**ABC transporter related protein (ZMO1846), Zymomonas mobilis**

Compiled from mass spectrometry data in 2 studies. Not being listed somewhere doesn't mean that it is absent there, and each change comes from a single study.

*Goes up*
ammonium-limited shift to N2 fixation (1 h) vs ammonium-replete control at 1 h, in anaerobic minimal-medium cultures of Zymomonas mobilis ZM4 grown on glucose: 2.1-fold (n=2)
ammonium-limited shift to N2 fixation (2 h) vs ammonium-replete control at 2 h, in anaerobic minimal-medium cultures of Zymomonas mobilis ZM4 grown on glucose: 2.8-fold (n=2)
6 h vs first sample during ammonium-limited shift to N2 fixation, in anaerobic minimal-medium cultures of Zymomonas mobilis ZM4 grown on glucose: 1.8-fold (n=3)

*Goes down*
oxygen exposure for 120 min vs anaerobic time zero, in Zymomonas mobilis ZM4 cultures in minimal glucose medium: 1.8-fold (n=3)